Proteins labelled by BAM1D-TurboID versus non-transgenic controls in maize shoot apices

Shoot apices with their surrounding immature leaves were taken from two-week-old maize plants expressing the receptor kinase BARELY ANY MERISTEM1D (BAM1D) fused to TurboID, and from non-transgenic plants. Both were soaked in biotin for two hours. BAM1D is a maize relative of the Arabidopsis BAM receptors, which bind CLE peptides to regulate meristem size. TurboID biotinylates nearby proteins, which were then captured on streptavidin beads.

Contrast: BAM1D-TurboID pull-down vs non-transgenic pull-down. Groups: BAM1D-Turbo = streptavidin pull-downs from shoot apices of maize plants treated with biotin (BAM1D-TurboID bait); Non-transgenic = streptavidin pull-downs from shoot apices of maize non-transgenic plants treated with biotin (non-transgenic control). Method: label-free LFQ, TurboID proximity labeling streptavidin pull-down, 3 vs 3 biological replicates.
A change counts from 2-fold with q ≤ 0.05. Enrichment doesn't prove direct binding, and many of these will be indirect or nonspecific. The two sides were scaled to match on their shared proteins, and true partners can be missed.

Of 1940 proteins tested, 265 were enriched.

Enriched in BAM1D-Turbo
LOC100279272, Protein kinase domain-containing protein  340-fold, 3/3 agree, q=6e-05
LOC103637681, Dynamin-related protein 1E  44-fold, 3/3 agree, q=7e-06
LOC103646008, WEB family protein chloroplastic  32-fold, 3/3 agree, q=0.0004
PIN1a, Auxin efflux carrier component  22-fold, 3/3 agree, q=5e-06
LOC100384394, EH domain-containing protein 1  21-fold, 3/3 agree, q=5e-05
LOC100286124, dynamin GTPase  11-fold, 3/3 agree, q=6e-06
LOC103635310, Dynamin-related protein 5A  9.3-fold, 3/3 agree, q=8e-06
LOC100502231, Plasma membrane ATPase  8.9-fold, 3/3 agree, q=1e-05
LOC100283631, Syntaxin-72  8.5-fold, 3/3 agree, q=0.0002
A0A804PTG0, Dirigent protein  8.3-fold, 3/3 agree, q=1e-05
LOC103637796, dynamin GTPase  8-fold, 3/3 agree, q=0.0003
LOC100273993, Putative phosphoinositide phosphatase SAC9  7.7-fold, 3/3 agree, q=8e-05
LOC100217082, Nitrate regulatory gene2 protein  7.6-fold, 3/3 agree, q=0.0002
LOC100280709, Dynamin-related protein 1C  7.5-fold, 3/3 agree, q=7e-06
LOC103642004, Putative WEB family protein chloroplastic  7.1-fold, 3/3 agree, q=8e-05
LOC100502041, Dirigent protein  6.5-fold, 3/3 agree, q=8e-05
LOC100037783, PTI1-like tyrosine-protein kinase 3  6.4-fold, 3/3 agree, q=0.0002
PMA1_0, Plasma membrane ATPase  5.8-fold, 3/3 agree, q=0.0001
LOC100192777, Serine/threonine-protein phosphatase  5.4-fold, 3/3 agree, q=0.0003
ZEAMMB73_Zm00001d041918, MAP kinase kinase kinase63  5.3-fold, 3/3 agree, q=0.007
ZEAMMB73_Zm00001d053858, EH domain-containing protein 1  5.3-fold, 3/3 agree, q=0.002
LOC100302578, Kinesin-like protein  5-fold, 3/3 agree, q=0.0007
LOC100273911, DUF4005 domain-containing protein  4.8-fold, 3/3 agree, q=0.0002
ZEAMMB73_Zm00001d035506, Interactor of constitutive active ROPs 3  4.7-fold, 3/3 agree, q=5e-05
ZEAMMB73_Zm00001d048703, Benzoxazinone synthesis4  4.3-fold, 3/3 agree, q=3e-05
PIP2-1, Aquaporin PIP2-1  4.1-fold, 3/3 agree, q=0.001
LOC100383541, ABC transporter B family member 19  4-fold, 3/3 agree, q=5e-05
LOC100282511, Protein kinase domain-containing protein  3.8-fold, 3/3 agree, q=0.0009
LOC100191650, Vesicle-associated membrane protein 722  3.8-fold, 3/3 agree, q=0.0009
pk8-b, Protein kinase superfamily protein  3.8-fold, 3/3 agree, q=0.0001
LOC100274171, SH3 domain-containing protein  3.6-fold, 3/3 agree, q=0.02
ZEAMMB73_Zm00001d035934, Uncharacterized protein  3.6-fold, 3/3 agree, q=0.001
LOC100282586, Calmodulin binding protein isoform 1  3.5-fold, 3/3 agree, q=0.002
LOC100285565, DUF4005 domain-containing protein  3.1-fold, 3/3 agree, q=0.0002
LOC100216809, 1,3-beta-glucan synthase  3-fold, 3/3 agree, q=0.001
ZEAMMB73_Zm00001d036090, Kinesin-like protein  3-fold, 3/3 agree, q=0.0007
ZEAMMB73_Zm00001d012420, Heat shock 70 kDa protein  2.9-fold, 3/3 agree, q=0.0002
LOC100277155, DUF4057 domain-containing protein  2.9-fold, 3/3 agree, q=0.0002
ZEAMMB73_Zm00001d013590, ARF guanine-nucleotide exchange factor GNOM  2.8-fold, 3/3 agree, q=0.001
LOC103642112, ABC transporter B family member 19  2.8-fold, 3/3 agree, q=0.0009
LOC100191539, Cytochrome P450 98A3  2.7-fold, 3/3 agree, q=0.005
LOC100281413, Brassinosteroid LRR receptor kinase  2.7-fold, 3/3 agree, q=0.002
LOC100284823, Patatin  2.6-fold, 3/3 agree, q=0.0005
ZEAMMB73_Zm00001d028755, Ran-binding protein 1 homolog a  2.6-fold, 2/2 agree, q=0.004
LOC100283684, BAG family molecular chaperone regulator 7  2.5-fold, 3/3 agree, q=0.003
LOC100282815, UspA domain-containing protein  2.5-fold, 3/3 agree, q=0.03
TUBB2, Tubulin beta-2 chain  2.5-fold, 3/3 agree, q=0.005
LOC100283005, 26S proteasome non-ATPase regulatory subunit 3 homolog A  2.5-fold, 3/3 agree, q=0.005
LOC100279852, Protein kinase family protein with ARM repeat domain  2.5-fold, 3/3 agree, q=0.007
pco097024a, Cell division control protein 48 homolog D  2.5-fold, 3/3 agree, q=0.01
LOC100383550, Uncharacterized protein  2.4-fold, 3/3 agree, q=0.002
LOC100384187, AP-2 complex subunit alpha  2.4-fold, 3/3 agree, q=0.002
GAPC2, Glyceraldehyde-3-phosphate dehydrogenase 2, cytosolic  2.4-fold, 3/3 agree, q=0.002
ZEAMMB73_Zm00001d028438, Guanine-nucleotide-exchange protein  2.4-fold, 3/3 agree, q=0.0009
LOC103634668, Calmodulin  2.3-fold, 3/3 agree, q=0.006
LOC100277137, Uncharacterized protein  2.3-fold, 3/3 agree, q=0.004
ZEAMMB73_Zm00001d048091, ATP synthase subunit gamma  2.3-fold, 3/3 agree, q=0.002
LOC100280338, 1,3-beta-glucan synthase  2.3-fold, 3/3 agree, q=0.001
A0A804U9G5, AAA+ ATPase domain-containing protein  2.3-fold, 3/3 agree, q=0.002
LOC100125656, PL3K2  2.3-fold, 3/3 agree, q=0.004
ZEAMMB73_Zm00001d009146, S-adenosylmethionine synthase  2.2-fold, 3/3 agree, q=0.02
LOC100284627, PP2A regulatory subunit TAP46  2.2-fold, 3/3 agree, q=0.003
ZEAMMB73_Zm00001d031749, Glutamate decarboxylase  2.2-fold, 3/3 agree, q=0.008
Ann6, Annexin  2.2-fold, 3/3 agree, q=0.02
LOC103633515, Protein transport protein SEC31 homolog B  2.2-fold, 3/3 agree, q=0.04
LOC100285218, Beta-adaptin-like protein  2.2-fold, 3/3 agree, q=0.002
LOC100217189, Reticulon-like protein  2.2-fold, 3/3 agree, q=0.01
LOC103626504, HECT-type E3 ubiquitin transferase  2.2-fold, 3/3 agree, q=0.003
LOC103639279, L-ascorbate peroxidase  2.1-fold, 3/3 agree, q=0.002
ZEAMMB73_Zm00001d007215, 26S proteasome regulatory subunit 4 homolog A  2.1-fold, 3/3 agree, q=0.001
ZEAMMB73_Zm00001d050606, Ribonuclease  2.1-fold, 3/3 agree, q=0.0008
ZEAMMB73_Zm00001d003016, Phenylalanine ammonia-lyase  2.1-fold, 3/3 agree, q=0.003
LOC100192699, dolichyl-diphosphooligosaccharide--protein glycotransferase  2-fold, 3/3 agree, q=0.02
LOC606479, Thioredoxin domain-containing protein  2-fold, 3/3 agree, q=0.009
LOC100280574, V-type proton ATPase subunit H  2-fold, 3/3 agree, q=0.003

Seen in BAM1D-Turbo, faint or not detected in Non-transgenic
LOC103638323, LYST-interacting protein 5-like protein  3/3 replicates
LOC100285153, Dynamin-related protein 1C  3/3 replicates
A0A804NR77, 60S ribosomal protein L34  3/3 replicates
LOC100276474, LYST-interacting protein 5-like protein  3/3 replicates
LOC103643907, Receptor-like kinase TMK2  3/3 replicates
LOC103639543, Calcium-binding EF hand family protein  3/3 replicates
LOC100285412, Dynamin-related protein 5A  3/3 replicates
LOC100275709, Putative WEB family protein chloroplastic  3/3 replicates
ZEAMMB73_Zm00001d018246, Kinesin-like protein  3/3 replicates
LOC100502253, cysteine dioxygenase  3/3 replicates
LOC100285072, Exocyst subunit Exo70 family protein  3/3 replicates
ZEAMMB73_Zm00001d013415, Receptor-like kinase TMK2  3/3 replicates
ZEAMMB73_Zm00001d012966, Actin-depolymerizing factor 10  3/3 replicates
ZEAMMB73_Zm00001d028482, Patatin  3/3 replicates
LOC103639167, Protein kinase domain-containing protein  3/3 replicates
ZEAMMB73_Zm00001d031570, FK506-binding protein 2-1  3/3 replicates
LOC100382290, Tubulin beta chain  3/3 replicates
A0A804LMR6, ADP-ribosylation factor  3/3 replicates
LOC103648322, Pangloss2  3/3 replicates
LOC100285534, ATP binding protein  3/3 replicates
ZEAMMB73_Zm00001d027385, 2-oxoglutarate (2OG) and Fe(II)-dependent oxygenase superfamily protein  3/3 replicates
LOC100273763, Pesticidal crystal cry8Ba protein  3/3 replicates
LOC100193029, Calcium-binding EF hand family protein  3/3 replicates
ZEAMMB73_Zm00001d007810, 40S ribosomal protein S15  3/3 replicates
ZEAMMB73_Zm00001d026258, Ubiquitin-specific protease family C19-related protein  3/3 replicates
LOC100194194, Calcium-binding EF hand family protein  3/3 replicates
LOC103650682, ABC transporter B family member 20  3/3 replicates
LOC103638369, tRNA(adenine(34)) deaminase  3/3 replicates
LOC100191471, X8 domain-containing protein  3/3 replicates
ZEAMMB73_Zm00001d025206, Exocyst subunit Exo70 family protein  3/3 replicates
LOC103634991, IQ-domain 11  3/3 replicates
A0A804R2K9, J domain-containing protein  3/3 replicates
LOC100281469, Protein kinase domain-containing protein  3/3 replicates
ZEAMMB73_Zm00001d034055, non-specific serine/threonine protein kinase  3/3 replicates
LOC100284036, IQ-domain 5  3/3 replicates
ZEAMMB73_Zm00001d046838, Putative receptor-like protein kinase family protein  3/3 replicates
LOC100285441, non-specific serine/threonine protein kinase  3/3 replicates
LOC100193562, Protein kinase superfamily protein  3/3 replicates
A0A804U605, Uncharacterized protein  3/3 replicates
LOC100192766, Secretory carrier-associated membrane protein  3/3 replicates
ZEAMMB73_Zm00001d031487, SBP-transcription factor16  3/3 replicates
LOC103637670, non-specific serine/threonine protein kinase  3/3 replicates
LOC103646096, BEACH domain-containing protein C2  3/3 replicates
LOC100384397, Katanin p80 WD40 repeat-containing subunit B1 homolog  3/3 replicates
ZEAMMB73_Zm00001d015121, ADP-ribosylation factor B1B  3/3 replicates
LOC103640871, RING-type E3 ubiquitin transferase  3/3 replicates
LOC100280073, Ubiquitin-specific protease family C19-related protein  3/3 replicates
LOC103644387, 1,3-beta-glucan synthase  3/3 replicates
ZEAMMB73_Zm00001d013323, Syntaxin-related protein KNOLLE  3/3 replicates
LOC100384249, [RNA-polymerase]-subunit kinase  3/3 replicates
ZEAMMB73_Zm00001d049916, WAT1-related protein  3/3 replicates
A0A804QMS1, ENTH domain-containing protein  3/3 replicates
PIN1d, Auxin efflux carrier component  3/3 replicates
ZEAMMB73_Zm00001d005135, non-specific serine/threonine protein kinase  3/3 replicates
LOC100282751, Patellin-4  3/3 replicates
LOC100277584, WEB family protein  3/3 replicates
LOC100384654, RNA helicase  3/3 replicates
LOC103632986, FK506-binding protein 2-1  3/3 replicates
LOC100191906, S-acyltransferase  3/3 replicates
LOC103634962, Protein SCAR  3/3 replicates
LOC100193115, L-ornithine N5-acetyltransferase NATA1  3/3 replicates
ZEAMMB73_Zm00001d013654, C2 calcium/lipid-binding plant phosphoribosyltransferase family protein  3/3 replicates
ZEAMMB73_Zm00001d014752, Uncharacterized protein  3/3 replicates
ZEAMMB73_Zm00001d023520, Transducin/WD40 repeat-like superfamily protein  3/3 replicates
LOC100277410, Hydroxyproline-rich glycoprotein family protein  3/3 replicates
LOC100284953, Galactokinase  3/3 replicates
LOC100274088, MAP3K epsilon protein kinase 1  3/3 replicates
LOC100193703, Protein JASON  3/3 replicates
ZEAMMB73_Zm00001d021453, Regulator of Vps4 activity in the MVB pathway protein  3/3 replicates
ZEAMMB73_Zm00001d034278, Protein JASON  3/3 replicates
LOC606398, Myosin1  3/3 replicates
LOC100277419, Protein DJ-1 homolog B  3/3 replicates
ZEAMMB73_Zm00001d026632, Stem-specific protein TSJT1  3/3 replicates
LOC100382088, Putative clathrin assembly protein  3/3 replicates
LOC100283333, MFP1 attachment factor 1  3/3 replicates
LOC100193979, Remorin C-terminal domain-containing protein  3/3 replicates
LOC100285646, Syntaxin 132  3/3 replicates
LOC100501876, Clathrin interactor EPSIN 1  3/3 replicates
Nap1, Brick3  3/3 replicates
LOC103644083, non-specific serine/threonine protein kinase  3/3 replicates
LOC100282096, Translation initiation factor IF2/IF5 domain-containing protein  3/3 replicates
LOC103644298, Elongation factor 2  3/3 replicates
LOC100216896, 40S ribosomal protein S14  3/3 replicates
LOC542526, Calcium dependent protein kinase8  3/3 replicates
LOC100279721, Putative ADP-ribosylation factor GTPase-activating protein AGD14  3/3 replicates
A0A804QCU9, non-specific serine/threonine protein kinase  3/3 replicates
LOC100192840, CRAL-TRIO domain-containing protein  3/3 replicates
ZEAMMB73_Zm00001d041953, ARM repeat superfamily protein  3/3 replicates
ZEAMMB73_Zm00001d022275, Novel plant SNARE 11  3/3 replicates
A0A804RAZ7, Senescence domain-containing protein  3/3 replicates
LOC103629222, Protein-tyrosine-phosphatase MKP1  3/3 replicates
A0A804QD12, Protein kinase domain-containing protein  3/3 replicates
LOC100381489, Putative receptor-like protein kinase  3/3 replicates
ZEAMMB73_Zm00001d003670, Protein kinase superfamily protein  3/3 replicates
LOC732721, Protein kinase superfamily protein  3/3 replicates
LOC100502300, CYRIA/CYRIB Rac1 binding domain-containing protein  3/3 replicates
ZEAMMB73_Zm00001d042189, Potassium transporter  3/3 replicates
LOC100273536, Protein kinase domain-containing protein  3/3 replicates
LOC100382746, ABC transporter B family member 6  3/3 replicates
ZEAMMB73_Zm00001d012852, Nitrate-induced NOI protein  3/3 replicates
LOC103643560, Protein NETWORKED 1A  3/3 replicates
LOC103653801, Adenosine kinase  3/3 replicates
ZEAMMB73_Zm00001d010720, non-specific serine/threonine protein kinase  3/3 replicates
ZEAMMB73_Zm00001d052306, Leucine-rich repeat protein kinase family protein  3/3 replicates
LOC100284326, Mitochondrial import inner membrane translocase subunit Tim17/Tim22/Tim23 family protein  3/3 replicates
ZEAMMB73_Zm00001d018452, F-box protein PP2-B10  3/3 replicates
ZEAMMB73_Zm00001d051839, ARM repeat superfamily protein  3/3 replicates
ZEAMMB73_Zm00001d039120, Auxin-like 1 protein  3/3 replicates
O81482, Eukaryotic translation initiation factor isoform 4E-2  3/3 replicates
LOC100144300, Movement protein binding protein 2C  3/3 replicates
ZEAMMB73_Zm00001d009548, Hydroxyproline-rich glycoprotein family protein  3/3 replicates
LOC100272971, Protein NETWORKED 1A  3/3 replicates
ZEAMMB73_Zm00001d014358, Heat shock 70 kDa protein 16  3/3 replicates
ZEAMMB73_Zm00001d038623, Secretory carrier-associated membrane protein  3/3 replicates
LOC100194138, Coatomer subunit gamma  3/3 replicates
ZEAMMB73_Zm00001d011392, Calcium-dependent protein kinase, isoform 2  3/3 replicates
A0A804ULH2, Ubiquitin-specific protease family C19-related protein  3/3 replicates
A0A804UIB0, Serine/threonine-protein phosphatase 2A activator  3/3 replicates
LOC100284105, Reticulon-like protein  3/3 replicates
Orphan53, IQ-domain 3  3/3 replicates
ZEAMMB73_Zm00001d010488, Golgin subfamily A member 4  3/3 replicates
LOC100282255, TOM1-like protein 2  3/3 replicates
ZEAMMB73_Zm00001d012991, 2-oxoglutarate-dependent dioxygenase family protein  3/3 replicates
LOC542251, Dehydrin COR410  3/3 replicates
ZEAMMB73_Zm00001d012275, Histone H3  3/3 replicates
ZEAMMB73_Zm00001d009029, Putative leucine-rich repeat receptor-like protein kinase family protein  3/3 replicates
LOC103639163, Nardilysin-like  3/3 replicates
LOC103648286, Phosphatidylinositol 345-trisphosphate 3-phosphatase and protein-tyrosine-phosphatase PTEN2A  3/3 replicates
LOC103639191, Protein kinase domain-containing protein  3/3 replicates
LOC100382475, Protein kinase superfamily protein  3/3 replicates
ZEAMMB73_Zm00001d009448, ABC transporter B family member 9  3/3 replicates
LOC100274116, LisH domain-containing protein  3/3 replicates
LOC100282564, Nascent polypeptide-associated complex alpha subunit-like protein  3/3 replicates
LOC100280233, non-specific serine/threonine protein kinase  3/3 replicates
LOC100281584, BRASSINOSTEROID INSENSITIVE 1-associated receptor kinase 1  3/3 replicates
ZEAMMB73_Zm00001d016640, Ribonuclease  3/3 replicates
LOC100275119, Uncharacterized protein  3/3 replicates
LOC100501323, Pangloss1  3/3 replicates
A0A804N7I2, Uridine 5'-monophosphate synthase  3/3 replicates
HAK25, Potassium transporter  3/3 replicates
LOC100282901, GPN-loop GTPase  3/3 replicates
LOC103644350, COP1-interacting protein-related  3/3 replicates
LOC100283598, S-acyltransferase  3/3 replicates
LOC100278158, Phosphoinositide binding  3/3 replicates
LOC100191649, Uncharacterized protein  3/3 replicates
ZEAMMB73_Zm00001d046369, Serine/threonine-protein phosphatase  3/3 replicates
ZEAMMB73_Zm00001d039678, non-specific serine/threonine protein kinase  3/3 replicates
LOC542104, Putative inactive receptor kinase  3/3 replicates
LOC100284101, RNA-binding protein-like  3/3 replicates
ZEAMMB73_Zm00001d012254, Putative patellin family protein  3/3 replicates
LOC100193598, non-specific serine/threonine protein kinase  3/3 replicates
LOC541658, Leucine-rich transmembrane protein kinase1  3/3 replicates
LOC100383013, COP1-interacting protein-related  3/3 replicates
LOC100283091, Protein kinase APK1A  3/3 replicates
LOC100191370, Putative inactive receptor kinase  3/3 replicates
LOC100281684, non-specific serine/threonine protein kinase  3/3 replicates
LOC100501212, WEB family protein  3/3 replicates
LOC100283976, Xyloglucan endotransglucosylase/hydrolase protein 5  3/3 replicates
ZEAMMB73_Zm00001d026189, Putative leucine-rich repeat receptor-like protein kinase family protein  3/3 replicates
LOC100283162, C2 domain-containing protein  3/3 replicates
LOC100283933, dTMP kinase  3/3 replicates
ZEAMMB73_Zm00001d014625, Cell Division Protein AAA ATPase family  3/3 replicates
ZEAMMB73_Zm00001d012710, Calcyclin-binding protein  3/3 replicates
LOC100304212, non-specific serine/threonine protein kinase  3/3 replicates
ZEAMMB73_Zm00001d014159, Protein NETWORKED 1A  3/3 replicates
LOC100384414, Transducin/WD40 repeat-like superfamily protein  3/3 replicates
LOC103652724, Benzoxazinone synthesis3  3/3 replicates
ZEAMMB73_Zm00001d033275, ATP binding protein  3/3 replicates
LOC100304283, Eukaryotic translation initiation factor 4B2  3/3 replicates
ZEAMMB73_Zm00001d026051, BTB/POZ domain-containing protein  3/3 replicates
LOC100280000, Putative ARF GTPase-activating domain family protein isoform 1  3/3 replicates
LOC100382702, Mitochondrial inner membrane protein OXA1  3/3 replicates
ZEAMMB73_Zm00001d013405, Protein kinase superfamily protein  3/3 replicates
LOC100191507, WPP domain-containing protein  3/3 replicates
LOC103629877, Calcium-binding EF hand family protein  3/3 replicates
LOC100384457, DUF641 domain-containing protein  3/3 replicates
LOC100194261, ARM repeat superfamily protein  3/3 replicates
LOC100192758, ATP binding protein  3/3 replicates
ZEAMMB73_Zm00001d040748, Binding  3/3 replicates
LOC100384057, Brachytic2  3/3 replicates
LOC100217064, Vacuolar protein sorting-associated protein 11 homolog  3/3 replicates
LOC100383511, Uncharacterized protein  3/3 replicates
ZEAMMB73_Zm00001d036829, Alpha/beta-Hydrolases superfamily protein  3/3 replicates
LOC100274397, Ubiquitin-specific protease family C19-related protein  3/3 replicates
ZEAMMB73_Zm00001d027403, Remorin family protein  3/3 replicates
LOC100283184, protein-serine/threonine phosphatase  3/3 replicates
LOC100282483, Putative pigment biosynthesis protein  3/3 replicates
ZEAMMB73_Zm00001d002275, ABC transporter C family member 2  3/3 replicates
LOC103633550, Filament-like plant protein 4  3/3 replicates
LOC103633604, Transducin family protein / WD-40 repeat family protein  3/3 replicates

The enriched proteins are largely plasma-membrane and endocytic: the auxin efflux carrier PIN1a, plasma-membrane H+-ATPases, the aquaporin PIP2-1, syntaxin-72, several dynamin-related proteins and EH-domain proteins, as well as receptor-like kinases such as TMK2. Because the control plants carry no TurboID, many of these proteins are ones that any plasma-membrane TurboID would label. They are not necessarily specific partners of BAM1D.